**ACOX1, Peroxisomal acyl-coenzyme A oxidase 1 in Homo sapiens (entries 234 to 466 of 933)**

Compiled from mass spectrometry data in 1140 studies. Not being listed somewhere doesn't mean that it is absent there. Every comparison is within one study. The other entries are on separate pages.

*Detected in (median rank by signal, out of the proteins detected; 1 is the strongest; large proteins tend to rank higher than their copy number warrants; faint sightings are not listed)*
SK-N-SH cells  #1200 of 3300 (1 study)
thrombus  #890 of 1800 (2 studies, 580 to 1200)
mammary epithelial and breast cancer cell lines  #1400 of 4300 (1 study)
HaCaT cells  #1800 of 7100 (4 studies, 1400 to 3200)
QH cells  #1300 of 3500 (1 study)
peripheral blood leukemia cells  #1600 of 5600 (3 studies)
craniopharyngioma  #1300 of 3600 (1 study)
Kasumi-1 cells  #1400 of 4500 (3 studies, 1200 to 1500)
anterior lens capsule  #1600 of 5500 (1 study)
U1 cells (Homo sapiens with Human immunodeficiency virus 1)  #1700 of 6400 (1 study)
OPM-2 cells  #1900 of 8100 (1 study)
SW1463 cells  #2000 of 8600 (1 study)
pancreatic tumor  #1900 of 7600 (3 studies, 1500 to 2000)
NCI-H1568 cells  #1800 of 7200 (1 study)
right ventricle myocardium  #1100 of 2600 (1 study)
Huh7 cells (Homo sapiens with Zika virus)  #920 of 1800 (1 study)
AML cells  #1700 of 6000 (3 studies, 1400 to 2900)
peripheral blood AML blasts  #1600 of 5500 (1 study)
Huh-7 Lunet cells  #1100 of 2700 (1 study)
THP-1 cells (Homo sapiens with Semliki Forest virus)  #1500 of 4900 (1 study)
monocyte-derived mature dendritic cells (Homo sapiens with Human alphaherpesvirus 2)  #1400 of 3900 (1 study)
ARPE-19 cells  #1800 of 6600 (2 studies, 1400 to 2100)
fibroblasts (Homo sapiens with Murine respirovirus)  #1900 of 7300 (1 study)
Calu-3 cells (Homo sapiens with Severe acute respiratory syndrome coronavirus 2)  #1900 of 7400 (4 studies, 1700 to 2000)
HPAC cells  #1400 of 4300 (2 studies, 1400 to 1500)
A1847 cells  #1400 of 4400 (1 study)
A431 cells  #1700 of 6200 (4 studies, 1400 to 2300)
MM6 cells  #1700 of 5900 (1 study)
SKOV3-IP1 cells  #1700 of 6300 (1 study)
H4 cells  #1600 of 5100 (1 study)
MDA-MB-231-LM2 cells  #1700 of 5600 (1 study)
PC-3 and PC-3M cells  #1100 of 2600 (1 study)
cultured cancer cells  #2000 of 8300 (1 study)
HT-1080 cells  #2000 of 8200 (3 studies, 1100 to 2600)
glioblastoma stem cells  #1200 of 2900 (2 studies, 900 to 1500)
OVCAR-3 cells  #2100 of 8700 (2 studies, 1900 to 2200)
GAMG cells  #1900 of 7000 (2 studies, 1200 to 2600)
colorectal tumor  #1400 of 4000 (5 studies, 990 to 3400)
imBMEP-A cells  #1300 of 3500 (1 study)
glioblastoma cells  #1800 of 6400 (5 studies, 1200 to 2500)
ovarian tumor  #1900 of 7300 (3 studies, 1600 to 2000)
monocyte-derived macrophages  #1600 of 5000 (8 studies, middle half 980 to 1700)
CHLA-266 cells  #1200 of 2700 (1 study)
glioblastoma primary cells  #1300 of 3200 (1 study)
placental villi  #1300 of 3200 (1 study)
A549 cells (Homo sapiens with Human adenovirus C serotype 5)  #1700 of 5600 (1 study)
midbrain organoids  #1500 of 4400 (2 studies, 730 to 2300)
medulloblastoma tumor  #2100 of 8300 (1 study)
bronchial epithelial cells  #1600 of 4600 (2 studies, 1300 to 1800)
U251 cells  #1700 of 5400 (3 studies, 1300 to 2000)
SET-2 cells  #1800 of 5900 (1 study)
AsPC-1 cells  #1700 of 5300 (2 studies, 1600 to 1800)
A549 cells (Homo sapiens with Influenza B virus)  #1700 of 5300 (1 study)
skin  #1400 of 3400 (10 studies, middle half 950 to 1700)
ACH-3P cells  #1200 of 2600 (1 study)
luminal progenitor cells  #1800 of 5800 (1 study)
MCF10A cells  #1900 of 6800 (6 studies, 1600 to 3700)
JJN-3 cells  #2100 of 8400 (1 study)
Capan-2 cells  #1600 of 4900 (1 study)
cultured adipocytes  #1800 of 6000 (1 study)
dermal fibroblasts  #1700 of 5300 (6 studies, 990 to 2400)
SGBS preadipocytes  #1200 of 2600 (1 study)
coronary artery endothelial cells  #1500 of 3900 (4 studies, 740 to 2800)
A549 cells  #1900 of 6300 (28 studies, middle half 1400 to 2200)
ascending colon  #1100 of 2300 (1 study)
circulating osteoprogenitor cells  #1300 of 2900 (1 study)
trophectoderm-like cells  #2200 of 8600 (1 study)
esophagus  #1200 of 2800 (6 studies, 430 to 2100)
induced neurons  #2100 of 7600 (3 studies, 540 to 2300)
SK-OV-3 cells  #1700 of 4800 (3 studies, 1200 to 2500)
SK-N-SH cells (Homo sapiens with West Nile virus)  #1300 of 3200 (1 study)
MOLT-16 cells  #1400 of 3400 (1 study)
dermal lymphatic endothelial cells  #1600 of 4600 (1 study)
colon organoids  #1400 of 3300 (3 studies, 1100 to 1500)
SW480 cells  #2000 of 6700 (8 studies, middle half 1700 to 2500)
podocytes  #1300 of 2900 (1 study)
IMR-90 cells  #2100 of 7500 (1 study)
THP-1 cells  #1700 of 5100 (15 studies, middle half 1300 to 2100)
valve interstitial cells  #2100 of 7600 (1 study)
HFF-1 cells (Homo sapiens with Human betaherpesvirus 5)  #1700 of 5100 (1 study)
iPSC-derived macrophages  #1600 of 4500 (4 studies, 1300 to 2000)
trophectoderm stem cells  #1300 of 3000 (1 study)
SCaBER cells  #1800 of 5400 (1 study)
fibroblasts  #1800 of 5700 (6 studies, 1500 to 3000)
Tig120 fibroblasts  #1400 of 3500 (1 study)
A549-hACE2 cells  #2000 of 6700 (1 study)
premotor cortex  #1500 of 3700 (1 study)
SK-N-SH cells (Homo sapiens with Japanese encephalitis virus)  #1400 of 3200 (1 study)
KG-1 cells  #1900 of 6000 (1 study)
pancreatic β-like cell spheroids  #1200 of 2400 (1 study)
mature monocyte-derived dendritic cells (Homo sapiens with human herpesvirus 2)  #1500 of 3800 (1 study)
iPSC-derived cardioids  #1700 of 4600 (1 study)
monocytes  #1300 of 2800 (1 study)
breast tumor  #1600 of 4100 (5 studies, 880 to 2600)
ES-2 cells  #1700 of 4800 (1 study)
HMC3 cells  #2200 of 8100 (2 studies, 1900 to 2500)
neural progenitor cells  #2100 of 7300 (3 studies, 1200 to 4400)
double-positive cells  #1900 of 5800 (1 study)
DLD-1 cells  #1500 of 3800 (9 studies, middle half 1400 to 1700)
patient-derived glioblastoma cells  #1600 of 4100 (1 study)
MCF7-TR cells  #1400 of 3100 (1 study)
endothelial cells  #1700 of 4300 (1 study)
prefrontal cortex  #2300 of 8500 (1 study)
myospheres  #1200 of 2500 (1 study)
fibroblasts (Homo sapiens with human cytomegalovirus)  #2000 of 6600 (1 study)
A549-hACE2 cells (Homo sapiens with Severe acute respiratory syndrome coronavirus 2)  #2100 of 6700 (1 study)
sperm  #2100 of 6800 (2 studies, 1200 to 3000)
MV4-11 cells  #2000 of 6300 (6 studies, 1900 to 4800)
ML-2 cells  #1900 of 5800 (1 study)
A2780 cells  #2200 of 7300 (3 studies, 1600 to 2600)
mesenchymal stem cells  #1800 of 4800 (4 studies, 1400 to 2700)
pancreatic neuroendocrine neoplasm  #2100 of 7000 (1 study)
colorectal adenoma  #2000 of 6300 (2 studies, 1400 to 2600)
KM12SM cells  #2100 of 6700 (1 study)
LM3 cells  #1900 of 5300 (1 study)
brain microvascular endothelial cells  #1800 of 4900 (5 studies, 1700 to 2200)
UM-UC-3 cells  #1600 of 4100 (2 studies, 1000 to 2300)
placental villi (Homo sapiens with Zika virus)  #1500 of 3200 (1 study)
skin tumor  #2100 of 6500 (1 study)
adipose-derived stem cells  #1400 of 3100 (1 study)
MEL202 R625G-DEG cells  #2300 of 7900 (1 study)
Panc-1 cells  #2100 of 6600 (5 studies, 1600 to 3100)
MOLM-13 cells  #1800 of 4800 (4 studies, 1200 to 2100)
SUM159PT cells  #2000 of 5600 (5 studies, 1300 to 3100)
pancreas  #2100 of 6300 (2 studies, 2000 to 2100)
SK-MEL-28 cells  #2200 of 7000 (2 studies)
BE(2)-C cells  #2300 of 7400 (1 study)
iPSC-derived midbrain dopaminergic neurons  #2200 of 6800 (2 studies, 1500 to 2900)
OVCAR-8 cells  #2100 of 6300 (2 studies, 1800 to 2400)
PEER cells  #1500 of 3400 (1 study)
KGN cells  #1700 of 4100 (3 studies, 1500 to 2100)
hippocampal graft (Homo sapiens with Mus musculus)  #2300 of 7600 (1 study)
bronchoalveolar lavage fluid  #1800 of 4600 (1 study)
left ventricle  #2000 of 5600 (4 studies, 1300 to 3700)
MRC-5 cells (Homo sapiens with Simian adenovirus Y25 with Severe acute respiratory syndrome coronavirus 2)  #2000 of 5900 (1 study)
low-density neutrophils  #1500 of 3200 (1 study)
cancer-associated fibroblasts  #2200 of 6700 (2 studies, 2100 to 2200)
iPSC-derived myoblasts  #2000 of 5700 (1 study)
T-REx-293 cells  #2300 of 7100 (2 studies, 1900 to 2600)
C-28/I2 cells  #1700 of 3800 (1 study)
MAST109 cells  #2500 of 8700 (1 study)
amniotic fluid cells  #1400 of 2700 (1 study)
prostate cancer organoids  #2300 of 7100 (1 study)
A549 cells (Homo sapiens with Simian adenovirus Y25 with Severe acute respiratory syndrome coronavirus 2)  #2200 of 6400 (1 study)
melanoma  #2400 of 7300 (3 studies, 2200 to 3200)
white matter  #1900 of 4700 (2 studies, 1500 to 2300)
trophoblast stem cells  #2000 of 5200 (2 studies, 1900 to 2100)
BxPC-3 cells  #1600 of 3400 (2 studies)
PLB-985 cells  #2100 of 5900 (1 study)
cartilage chondrocytes  #1500 of 3100 (1 study)
H4 neuroglioma cells  #1600 of 3500 (1 study)
MRC-5 cells  #1900 of 4700 (2 studies, 1800 to 2000)
visceral adipose tissue  #1400 of 2400 (2 studies, 1200 to 1500)
HFFF-TERT fibroblasts (Homo sapiens with human cytomegalovirus)  #2100 of 5800 (1 study)
H441 cells  #2400 of 7600 (3 studies, 410 to 3700)
JSQ-3 cells  #1600 of 3300 (1 study)
heart left ventricle  #2300 of 6800 (2 studies, 2200 to 2400)
IGROV1 cells  #2000 of 5200 (1 study)
22Rv1 cells  #2100 of 5600 (6 studies, 1900 to 3100)
dermal microvascular endothelial cells  #2300 of 6700 (2 studies, 1800 to 2800)
KURAMOCHI cells  #2000 of 5100 (1 study)
carotid atherosclerotic plaque  #1900 of 4400 (1 study)
HFFF-TERT fibroblasts  #2400 of 6900 (2 studies, 2100 to 2600)
ovarian carcinoma  #1900 of 4400 (1 study)
breast  #2300 of 6600 (2 studies, 2100 to 2500)
PeTa cells  #1700 of 3700 (1 study)
neurons  #2200 of 5800 (1 study)
EOL-1 cells  #2200 of 5900 (1 study)
NB4 cells  #2000 of 4900 (2 studies, 1600 to 2400)
dental pulp stem cells  #1900 of 4400 (1 study)
LS174T cells  #2000 of 4700 (2 studies, 1800 to 2200)
SIG-M5 cells  #2200 of 5800 (1 study)
HEK293A cells  #1900 of 4400 (1 study)
monocytes (Homo sapiens with Zika virus)  #1500 of 2800 (1 study)
U-937 cells  #2200 of 5800 (5 studies, 1400 to 2800)
mesangial cells  #2400 of 6800 (1 study)
KCNR cells  #2700 of 8700 (1 study)
NCI-H929 cells  #2700 of 8500 (1 study)
ALL-SIL cells  #1700 of 3300 (1 study)
myotubes  #1700 of 3500 (2 studies, 1100 to 2300)
OCI-AML5 cells  #2200 of 5900 (1 study)
NBL-S cells  #1800 of 3900 (1 study)
HFFF-TERT fibroblasts (Homo sapiens with Vaccinia virus)  #2400 of 6900 (2 studies, 2100 to 2800)
acute myeloid leukemia cells  #1900 of 4300 (1 study)
skin fibroblasts  #1900 of 4400 (5 studies, 700 to 3400)
BeWo b30 cells  #1900 of 4000 (1 study)
KARPAS-45 cells  #1700 of 3400 (1 study)
kidney endothelial cells  #2700 of 8500 (1 study)
MIA PaCa-2 cells  #2300 of 6100 (8 studies, middle half 2100 to 2600)
NCI-H1975 cells  #2200 of 5500 (2 studies, 2000 to 2400)
cardiac organoids  #2100 of 5100 (2 studies, 1500 to 2700)
HCC1937 cells  #1900 of 4100 (1 study)
liver sinusoidal endothelial cells  #2400 of 6800 (1 study)
placenta  #1300 of 2100 (2 studies, 970 to 1700)
olfactory bulb  #1600 of 3000 (2 studies, 1500 to 1800)
Flp-In 293 cells  #2600 of 7700 (1 study)
iPSC-derived dopaminergic neurons  #2800 of 8800 (1 study)
NCI-H838 cells  #1700 of 3100 (1 study)
patient-derived tumoroids  #2400 of 6600 (1 study)
K562 cells  #2300 of 6000 (22 studies, middle half 1700 to 2600)
exocrine pancreas  #2300 of 5800 (2 studies, 2200 to 2300)
DAOY cells  #2300 of 5900 (2 studies, 2000 to 2600)
hematopoietic stem cells  #1800 of 3500 (1 study)
glioma stem cells  #2500 of 7000 (3 studies, 1600 to 2900)
lentoid bodies  #2800 of 8700 (1 study)
MCF-7 cells  #2100 of 5000 (25 studies, middle half 1200 to 2400)
hTERT-BJ-5ta fibroblasts  #1400 of 2300 (1 study)
HEK293 cells  #2400 of 6200 (42 studies, middle half 1700 to 2800)
brain  #2300 of 5700 (2 studies, 1500 to 3000)
peripheral blood mononuclear cells  #2400 of 6100 (4 studies, 1200 to 3400)
medulloblastoma  #2600 of 7700 (2 studies, 2000 to 3200)
iPSC-derived endothelial cells  #2500 of 6700 (1 study)
A673 cells  #2300 of 5900 (2 studies, 1700 to 3000)
lung endothelial cells  #2800 of 8500 (1 study)
Huh1 cells  #2300 of 5900 (2 studies, 1700 to 3000)
ME-1 cells  #2300 of 5800 (1 study)
left atrium  #2200 of 5300 (1 study)
HSB-2 cells  #1700 of 3300 (1 study)
KG-1a cells  #2300 of 6000 (1 study)
SNU-C5 cells (Homo sapiens with Escherichia coli)  #2900 of 9100 (1 study)
MEG-01 cells  #2600 of 7300 (2 studies, 2200 to 2900)
WPMY-1 cells  #1700 of 3100 (1 study)
umbilical vein endothelial cells  #2300 of 5900 (3 studies, 1100 to 2800)
EGI-1 cells  #2300 of 5800 (1 study)
NLF cells  #1800 of 3600 (1 study)
rectal cancer  #1900 of 4000 (1 study)
IMR-32 cells  #1700 of 3200 (1 study)
NCI-H2030 cells  #2300 of 5600 (2 studies, 1900 to 2700)
HFF-1 cells  #2300 of 5400 (3 studies, 1700 to 2300)
UT-7 cells  #2400 of 5900 (1 study)
teratoma  #1800 of 3400 (1 study)
CD4+ CAR-T cells  #2200 of 5100 (1 study)
HEK293 Flp-In cells  #2800 of 8400 (1 study)